Homo sapiens JPH3, Junctophilin-3

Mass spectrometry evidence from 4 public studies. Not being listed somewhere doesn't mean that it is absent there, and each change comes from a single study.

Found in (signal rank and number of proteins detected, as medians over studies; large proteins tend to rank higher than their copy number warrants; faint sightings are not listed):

- prefrontal cortex	no. 2800 of 8500 (1 study)
- dentate gyrus	no. 2600 of 4900 (1 study)
- CA1 region of hippocampus	no. 2900 of 5300 (1 study)
- perirhinal cortex	no. 3300 of 4900 (1 study)
- myotubes	no. 3300 of 4800 (1 study)

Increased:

- IGF1 supplementation vs none, day 3 of differentiation — primary human myotubes differentiated in culture from skeletal muscle myoblasts in serum-free medium — 1.6-fold (n=4)
- day 10 vs day 1 of differentiation, without IGF1 — primary human myotubes differentiated in culture from skeletal muscle myoblasts in serum-free medium — 5-fold (n=4)
- day 10 vs day 1 of differentiation, with IGF1 — primary human myotubes differentiated in culture from skeletal muscle myoblasts in serum-free medium — 5.7-fold (n=4)